== Stt3b (dolichyl-diphosphooligosaccharide--protein glycotransferase), Mesocricetus auratus [A0A1U7QXC9] ==

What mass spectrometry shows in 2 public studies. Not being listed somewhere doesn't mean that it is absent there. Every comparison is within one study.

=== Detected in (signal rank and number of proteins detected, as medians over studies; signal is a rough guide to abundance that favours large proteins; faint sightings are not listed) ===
* BHK-21 cells — #810 of 7000 (1 study)
* inferior colliculus — #2300 of 5000 (1 study)

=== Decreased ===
* 4 °C cold exposure vs 37 °C — hamster BHK-21 fibroblast cells — 1.5x (n=4)